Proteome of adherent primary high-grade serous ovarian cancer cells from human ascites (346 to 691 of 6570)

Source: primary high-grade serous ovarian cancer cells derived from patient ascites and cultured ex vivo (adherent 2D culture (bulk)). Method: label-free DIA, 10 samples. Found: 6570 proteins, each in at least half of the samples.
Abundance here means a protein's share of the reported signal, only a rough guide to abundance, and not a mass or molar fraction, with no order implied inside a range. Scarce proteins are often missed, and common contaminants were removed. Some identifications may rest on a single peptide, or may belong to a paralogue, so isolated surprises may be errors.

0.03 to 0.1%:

| Gene | Description |
| --- | --- |
| ACO2 | Aconitate hydratase, mitochondrial |
| ACTN3 | Alpha-actinin-3 |
| ACTN4 | Alpha-actinin-4 |
| ACTR1A | Alpha-centractin |
| ADPRHL1 | Inactive ADP-ribosyltransferase ARH2 |
| ALCAM | CD166 antigen |
| ALDH2 | Aldehyde dehydrogenase, mitochondrial |
| ANXA4 | Annexin A4 |
| AP2A1 | AP-2 complex subunit alpha-1 |
| AP2M1 | AP-2 complex subunit mu |
| ARF3 | ADP-ribosylation factor 3 |
| ARPC1B | Actin-related protein 2/3 complex subunit 1B |
| ARPC5 | Actin-related protein 2/3 complex subunit 5 |
| ASAH1 | Acid ceramidase |
| ATIC | Bifunctional purine biosynthesis protein ATIC |
| ATP2A2 | Sarcoplasmic/endoplasmic reticulum calcium ATPase 2 |
| ATP5F1C | ATP synthase F(1) complex subunit gamma, mitochondrial |
| ATP5MF | ATP synthase F(0) complex subunit f, mitochondrial |
| BASP1 | Brain acid soluble protein 1 |
| BAZ1A | Bromodomain adjacent to zinc finger domain protein 1A |
| CAND1 | Cullin-associated NEDD8-dissociated protein 1 |
| CAPN1 | Calpain-1 catalytic subunit |
| CAPZA2 | F-actin-capping protein subunit alpha-2 |
| CAV1 | Caveolin-1 |
| CCT5 | T-complex protein 1 subunit epsilon |
| CCT8 | T-complex protein 1 subunit theta |
| CD44 | CD44 antigen |
| CNN3 | Calponin-3 |
| COX5A | Cytochrome c oxidase subunit 5A, mitochondrial |
| CRTAP | Cartilage-associated protein |
| CTTN | Src substrate cortactin |
| DDT | D-dopachrome decarboxylase |
| DES | Desmin |
| DHX9 | ATP-dependent RNA helicase A |
| DLST | Dihydrolipoyllysine-residue succinyltransferase component of 2-oxoglutarate dehydrogenase complex, mitochondrial |
| DNM1L | Dynamin-1-like protein |
| ECHS1 | Enoyl-CoA hydratase, mitochondrial |
| EIF2S1 | Eukaryotic translation initiation factor 2 subunit 1 |
| EIF2S2 | Eukaryotic translation initiation factor 2 subunit 2 |
| EIF2S3 | Eukaryotic translation initiation factor 2 subunit 3 |
| EIF3C | Eukaryotic translation initiation factor 3 subunit C |
| ERGIC1 | Endoplasmic reticulum-Golgi intermediate compartment protein 1 |
| ETFA | Electron transfer flavoprotein subunit alpha, mitochondrial |
| ETFB | Electron transfer flavoprotein subunit beta |
| FASN | Fatty acid synthase |
| FKBP1A | Peptidyl-prolyl cis-trans isomerase FKBP1A |
| GARS1 | Glycine--tRNA ligase |
| GDI1 | Rab GDP dissociation inhibitor alpha |
| GLUD1 | Glutamate dehydrogenase 1, mitochondrial |
| GNB2 | Guanine nucleotide-binding protein G(I)/G(S)/G(T) subunit beta-2 |
| GNS | N-acetylglucosamine-6-sulfatase |
| HAS1 | Hyaluronan synthase 1 |
| HDGF | Hepatoma-derived growth factor |
| HMGA1 | High mobility group protein HMG-I/HMG-Y |
| HNRNPA3 | Heterogeneous nuclear ribonucleoprotein A3 |
| HNRNPAB | Heterogeneous nuclear ribonucleoprotein A/B |
| HNRNPR | Heterogeneous nuclear ribonucleoprotein R |
| KHSRP | Far upstream element-binding protein 2 |
| KIF5B | Kinesin-1 heavy chain |
| KPNB1 | Importin subunit beta-1 |
| LAMP2 | Lysosome-associated membrane glycoprotein 2 |
| LCP1 | Plastin-2 |
| LMAN1 | Protein ERGIC-53 |
| LMAN2 | Vesicular integral-membrane protein VIP36 |
| LMNB1 | Lamin-B1 |
| MARCKS | Myristoylated alanine-rich C-kinase substrate |
| MGST1 | Microsomal glutathione S-transferase 1 |
| NEDD8 | Ubiquitin-like protein NEDD8 |
| NPC2 | NPC intracellular cholesterol transporter 2 |
| NQO1 | NAD(P)H dehydrogenase [quinone] 1 |
| OLA1 | Obg-like ATPase 1 |
| P4HA1 | Prolyl 4-hydroxylase subunit alpha-1 |
| P4HA2 | Prolyl 4-hydroxylase subunit alpha-2 |
| PDCD6IP | Programmed cell death 6-interacting protein |
| PDLIM7 | PDZ and LIM domain protein 7 |
| PEA15 | Astrocytic phosphoprotein PEA-15 |
| PHGDH | D-3-phosphoglycerate dehydrogenase |
| PLS3 | Plastin-3 |
| PPIAL4C | Peptidyl-prolyl cis-trans isomerase A-like 4C |
| PPP1CA | Serine/threonine-protein phosphatase PP1-alpha catalytic subunit |
| PSAP | Prosaposin |
| PSMA2 | Proteasome subunit alpha type-2 |
| PSMA4 | Proteasome subunit alpha type-4 |
| PSMA6 | Proteasome subunit alpha type-6 |
| PSMA7 | Proteasome subunit alpha type-7 |
| PSMB1 | Proteasome subunit beta type-1 |
| PSMC1 | 26S proteasome regulatory subunit 4 |
| PSMC2 | 26S proteasome regulatory subunit 7 |
| PSMC3 | 26S proteasome regulatory subunit 6A |
| PSMC5 | 26S proteasome regulatory subunit 8 |
| PSMD11 | 26S proteasome non-ATPase regulatory subunit 11 |
| PTGES3 | Prostaglandin E synthase 3 |
| PYGB | Glycogen phosphorylase, brain form |
| RAB2A | Ras-related protein Rab-2A |
| RARS1 | Arginine--tRNA ligase, cytoplasmic |
| RBMX | RNA-binding motif protein, X chromosome |
| RHOA | Transforming protein RhoA |
| RPL10 | Large ribosomal subunit protein uL16 |
| RPL10A | Large ribosomal subunit protein uL1 |
| RPL23 | Large ribosomal subunit protein uL14 |
| RPL23A | Large ribosomal subunit protein uL23 |
| RPL32 | Large ribosomal subunit protein eL32 |
| RPS11 | Small ribosomal subunit protein uS17 |
| RPS17 | Small ribosomal subunit protein eS17 |
| RPS20 | Small ribosomal subunit protein uS10 |
| RPS26 | Small ribosomal subunit protein eS26 |
| RPS27L | Ribosomal protein eS27-like |
| RRBP1 | Ribosome-binding protein 1 |
| S100A16 | Protein S100-A16 |
| SEC61G | Protein transport protein Sec61 subunit gamma |
| SELENBP1 | Methanethiol oxidase |
| SEPTIN2 | Septin-2 |
| SEPTIN7 | Septin-7 |
| SEPTIN9 | Septin-9 |
| SET | Protein SET |
| SLC25A1 | Tricarboxylate transport protein, mitochondrial |
| SLC25A3 | Solute carrier family 25 member 3 |
| SLC25A4 | ADP/ATP translocase 1 |
| SLC25A6 | ADP/ATP translocase 3 |
| SNRPD3 | Small nuclear ribonucleoprotein Sm D3 |
| SNU13 | NHP2-like protein 1 |
| SPTBN1 | Spectrin beta chain, non-erythrocytic 1 |
| SQOR | Sulfide:quinone oxidoreductase, mitochondrial |
| SRM | Spermidine synthase |
| SRSF4 | Serine/arginine-rich splicing factor 4 |
| SSB | Lupus La protein |
| SUMF2 | Inactive C-alpha-formylglycine-generating enzyme 2 |
| SYNCRIP | Heterogeneous nuclear ribonucleoprotein Q |
| TAGLN2 | Transgelin-2 |
| TFRC | Transferrin receptor protein 1 |
| THY1 | Thy-1 membrane glycoprotein |
| TIMP1 | Metalloproteinase inhibitor 1 |
| TXNDC17 | Thioredoxin domain-containing protein 17 |
| U2AF2 | Splicing factor U2AF 65 kDa subunit |
| UBE2L3 | Ubiquitin-conjugating enzyme E2 L3 |
| UGDH | UDP-glucose 6-dehydrogenase |
| UGGT1 | UDP-glucose:glycoprotein glucosyltransferase 1 |
| UGP2 | UTP--glucose-1-phosphate uridylyltransferase |
| VDAC3 | Non-selective voltage-gated ion channel VDAC3 |
| WDR33 | pre-mRNA 3' end processing protein WDR33 |
| XPNPEP3 | Xaa-Pro aminopeptidase 3 |
| XRCC5 | X-ray repair cross-complementing protein 5 |
| XRCC6 | X-ray repair cross-complementing protein 6 |
| YARS1 | Tyrosine--tRNA ligase, cytoplasmic |
| ZYX | Zyxin |

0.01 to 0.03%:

| Gene | Name |
| --- | --- |
| ACOT7 | Cytosolic acyl coenzyme A thioester hydrolase |
| ACSL3 | Fatty acid CoA ligase Acsl3 |
| ACSL4 | Long-chain-fatty-acid--CoA ligase 4 |
| ADH5 | Alcohol dehydrogenase class-3 |
| ADRM1 | Proteasomal ubiquitin receptor ADRM1 |
| AK3 | GTP:AMP phosphotransferase AK3, mitochondrial |
| ALDH9A1 | 4-trimethylaminobutyraldehyde dehydrogenase |
| ANP32A | Acidic leucine-rich nuclear phosphoprotein 32 family member A |
| ANXA8L1 | Annexin A8-like protein 1 |
| AP1B1 | AP-1 complex subunit beta-1 |
| AP2B1 | AP-2 complex subunit beta |
| APEX1 | DNA repair nuclease/redox regulator APEX1 |
| ARHGAP1 | Rho GTPase-activating protein 1 |
| ARL6IP5 | PRA1 family protein 3 |
| ARPC2 | Actin-related protein 2/3 complex subunit 2 |
| ARPC5L | Actin-related protein 2/3 complex subunit 5-like protein |
| ATP1B3 | Sodium/potassium-transporting ATPase subunit beta-3 |
| ATP5F1E/ATP5F1EP2 | ATP synthase F(1) complex subunit epsilon, mitochondrial |
| ATP5ME | ATP synthase F(0) complex subunit e, mitochondrial |
| ATP6V0D1 | V-type proton ATPase subunit d 1 |
| B2M | Beta-2-microglobulin |
| BANF1 | Barrier-to-autointegration factor |
| C10orf67 | Uncharacterized protein C10orf67, mitochondrial |
| CAPN2 | Calpain-2 catalytic subunit |
| CARHSP1 | Calcium-regulated heat-stable protein 1 |
| CBR3 | Carbonyl reductase [NADPH] 3 |
| CCT4 | T-complex protein 1 subunit delta |
| CCT7 | T-complex protein 1 subunit eta |
| CDC37 | Hsp90 co-chaperone Cdc37 |
| CLTA | Clathrin light chain A |
| CMPK1 | UMP-CMP kinase |
| CNN2 | Calponin-2 |
| CNPY2 | Protein canopy homolog 2 |
| COMT | Catechol O-methyltransferase |
| COPB1 | Coatomer subunit beta |
| COPB2 | Coatomer subunit beta' |
| CORO1B | Coronin-1B |
| COX5B | Cytochrome c oxidase subunit 5B, mitochondrial |
| CTNNA1 | Catenin alpha-1 |
| CTSA | Lysosomal protective protein |
| CUTA | Protein CutA |
| CYCS | Cytochrome c |
| DAB2 | Disabled homolog 2 |
| DBI | Acyl-CoA-binding protein |
| DCTN2 | Dynactin subunit 2 |
| DDB1 | DNA damage-binding protein 1 |
| DDX1 | ATP-dependent RNA helicase DDX1 |
| DDX17 | Probable ATP-dependent RNA helicase DDX17 |
| DDX39B | Spliceosome RNA helicase DDX39B |
| DHRS7 | Dehydrogenase/reductase SDR family member 7 |
| DIABLO | Diablo IAP-binding mitochondrial protein |
| DLD | Dihydrolipoyl dehydrogenase, mitochondrial |
| DNM2 | Dynamin-2 |
| DPP4 | Dipeptidyl peptidase 4 |
| EFTUD2 | 116 kDa U5 small nuclear ribonucleoprotein component |
| EHD2 | EH domain-containing protein 2 |
| EIF1 | Eukaryotic translation initiation factor 1 |
| EIF3B | Eukaryotic translation initiation factor 3 subunit B |
| EIF3F | Eukaryotic translation initiation factor 3 subunit F |
| ELAVL1 | ELAV-like protein 1 |
| EPHX1 | Epoxide hydrolase 1 |
| ERO1A | ERO1-like protein alpha |
| ERP44 | Endoplasmic reticulum resident protein 44 |
| ETF1 | Eukaryotic peptide chain release factor subunit 1 |
| EWSR1 | RNA-binding protein EWS |
| FAH | Fumarylacetoacetase |
| FARSB | Phenylalanine--tRNA ligase beta subunit |
| FKBP5 | Peptidyl-prolyl cis-trans isomerase FKBP5 |
| FLII | Protein flightless-1 homolog |
| FUBP1 | Far upstream element-binding protein 1 |
| FUS | RNA-binding protein FUS |
| G3BP1 | Ras GTPase-activating protein-binding protein 1 |
| G3BP2 | Ras GTPase-activating protein-binding protein 2 |
| GBE1 | 1,4-alpha-glucan-branching enzyme |
| GBP1 | Guanylate-binding protein 1 |
| GCN1 | Stalled ribosome sensor GCN1 |
| GGH | Gamma-glutamyl hydrolase |
| GLRX3 | Glutaredoxin-3 |
| GSTK1 | Glutathione S-transferase kappa 1 |
| H3-7 | Histone H3-7 |
| HARS1 | Histidine--tRNA ligase, cytoplasmic |
| HDLBP | Vigilin |
| HK1 | Hexokinase-1 |
| HMGB1 | High mobility group protein B1 |
| HP1BP3 | Heterochromatin protein 1-binding protein 3 |
| HSD11B1 | 11-beta-hydroxysteroid dehydrogenase 1 |
| HSD17B10 | 3-hydroxyacyl-CoA dehydrogenase type-2 |
| HSD17B11 | Estradiol 17-beta-dehydrogenase 11 |
| HSD17B4 | Peroxisomal multifunctional enzyme type 2 |
| HSPA2 | Heat shock-related 70 kDa protein 2 |
| HSPA4 | Heat shock 70 kDa protein 4 |
| HSPH1 | Heat shock protein 105 kDa |
| ICAM1 | Intercellular adhesion molecule 1 |
| IDH2 | Isocitrate dehydrogenase [NADP], mitochondrial |
| IKBIP | Inhibitor of nuclear factor kappa-B kinase-interacting protein |
| ILF3 | Interleukin enhancer-binding factor 3 |
| IMMT | MICOS complex subunit MIC60 |
| KARS1 | Lysine--tRNA ligase |
| LAP3 | Cytosol aminopeptidase |
| LARS1 | Leucine--tRNA ligase, cytoplasmic |
| LASP1 | LIM and SH3 domain protein 1 |
| LIMA1 | LIM domain and actin-binding protein 1 |
| LRPPRC | Leucine-rich PPR motif-containing protein, mitochondrial |
| MANF | Mesencephalic astrocyte-derived neurotrophic factor |
| MAP1B | Microtubule-associated protein 1B |
| MAPK1IP1L | MAPK-interacting and spindle-stabilizing protein-like |
| MARS1 | Methionine--tRNA ligase, cytoplasmic |
| MAT2B | Methionine adenosyltransferase 2 subunit beta |
| MATR3 | Matrin-3 |
| MCFD2 | Multiple coagulation factor deficiency protein 2 |
| MCM7 | DNA replication licensing factor MCM7 |
| MGST2 | Microsomal glutathione S-transferase 2 |
| MTDH | Protein LYRIC |
| MYH10 | Myosin-10 |
| NANS | N-acetylneuraminate-9-phosphate synthase |
| NARS1 | Asparagine--tRNA ligase, cytoplasmic |
| NDUFA5 | NADH dehydrogenase [ubiquinone] 1 alpha subcomplex subunit 5 |
| NDUFA9 | NADH dehydrogenase [ubiquinone] 1 alpha subcomplex subunit 9, mitochondrial |
| NHERF1 | Na(+)/H(+) exchange regulatory cofactor NHE-RF1 |
| NNT | NAD(P) transhydrogenase, mitochondrial |
| NONO | Non-POU domain-containing octamer-binding protein |
| NPEPPS | Puromycin-sensitive aminopeptidase |
| NSF | Vesicle-fusing ATPase |
| NUCB2 | Nucleobindin-2 |
| NUDT5 | ADP-sugar pyrophosphatase |
| NUTF2 | Nuclear transport factor 2 |
| OAT | Ornithine aminotransferase, mitochondrial |
| PA2G4 | Proliferation-associated protein 2G4 |
| PABPC4 | Polyadenylate-binding protein 4 |
| PAPSS2 | Bifunctional 3'-phosphoadenosine 5'-phosphosulfate synthase 2 |
| PDCD6 | Programmed cell death protein 6 |
| PDHB | Pyruvate dehydrogenase E1 component subunit beta, mitochondrial |
| PDLIM1 | PDZ and LIM domain protein 1 |
| PDLIM5 | PDZ and LIM domain protein 5 |
| PGM1 | Phosphoglucomutase-1 |
| PLCH1 | 1-phosphatidylinositol 4,5-bisphosphate phosphodiesterase eta-1 |
| PLIN3 | Perilipin-3 |
| PLOD1 | Procollagen-lysine,2-oxoglutarate 5-dioxygenase 1 |
| PON2 | Serum paraoxonase/arylesterase 2 |
| POSTN | Periostin |
| PRPF8 | Pre-mRNA-processing-splicing factor 8 |
| PSMA3 | Proteasome subunit alpha type-3 |
| PSMA5 | Proteasome subunit alpha type-5 |
| PSMC4 | 26S proteasome regulatory subunit 6B |
| PSMD12 | 26S proteasome non-ATPase regulatory subunit 12 |
| PSME3 | Proteasome activator complex subunit 3 |
| PTMA | Prothymosin alpha |
| PYGL | Glycogen phosphorylase, liver form |
| RAB10 | Ras-related protein Rab-10 |
| RAB6A | Ras-related protein Rab-6A |
| RHOC | Rho-related GTP-binding protein RhoC |
| RPL21 | Large ribosomal subunit protein eL21 |
| RPL28 | Large ribosomal subunit protein eL28 |
| RPL29 | Large ribosomal subunit protein eL29 |
| RPL34 | Large ribosomal subunit protein eL34 |
| RPL35A | Large ribosomal subunit protein eL33 |
| RPL36 | Large ribosomal subunit protein eL36 |
| RPL8 | Large ribosomal subunit protein uL2 |
| RPS15 | Small ribosomal subunit protein uS19 |
| RSL1D1 | Ribosomal L1 domain-containing protein 1 |
| RTCB | RNA-splicing ligase RtcB homolog |
| RTN4 | Reticulon-4 |
| RUVBL1 | RuvB-like 1 |
| S100A13 | Protein S100-A13 |
| SEC23A | Protein transport protein Sec23A |
| SEPTIN11 | Septin-11 |
| SERBP1 | SERPINE1 mRNA-binding protein 1 |
| SLC25A13 | Electrogenic aspartate/glutamate antiporter SLC25A13, mitochondrial |
| SNRPD2 | Small nuclear ribonucleoprotein Sm D2 |
| SNX3 | Sorting nexin-3 |
| SPARC | SPARC |
| SRI | Sorcin |
| SRSF1 | Serine/arginine-rich splicing factor 1 |
| SRSF7 | Serine/arginine-rich splicing factor 7 |
| SSR4 | Translocon-associated protein subunit delta |
| STMN1 | Stathmin |
| SUB1 | Activated RNA polymerase II transcriptional coactivator p15 |
| SURF4 | Surfeit locus protein 4 |
| TARS1 | Threonine--tRNA ligase 1, cytoplasmic |
| TENM4 | Teneurin-4 |
| TFG | Protein TFG |
| TMED10 | Transmembrane emp24 domain-containing protein 10 |
| TMEM43 | Transmembrane protein 43 |
| TMX1 | Thioredoxin-related transmembrane protein 1 |
| TOMM22 | Mitochondrial import receptor subunit TOM22 homolog |
| TPM1 | Tropomyosin alpha-1 chain |
| TPT1 | Translationally-controlled tumor protein |
| TRIM28 | Transcription intermediary factor 1-beta |
| TUBA4A | Tubulin alpha-4A chain |
| TXNDC12 | Thioredoxin domain-containing protein 12 |
| TXNL1 | Thioredoxin-like protein 1 |
| UBE2I | SUMO-conjugating enzyme UBC9 |
| UBE2V1 | Ubiquitin-conjugating enzyme E2 variant 1 |
| UBE2V2 | Ubiquitin-conjugating enzyme E2 variant 2 |
| UFM1 | Ubiquitin-fold modifier 1 |
| USP14 | Ubiquitin carboxyl-terminal hydrolase 14 |
| USP5 | Ubiquitin carboxyl-terminal hydrolase 5 |
| VAMP2 | Vesicle-associated membrane protein 2 |
| VPS35 | Vacuolar protein sorting-associated protein 35 |
| YWHAH | 14-3-3 protein eta |
| ZNF439/ZNF669 | Zinc finger protein 439 |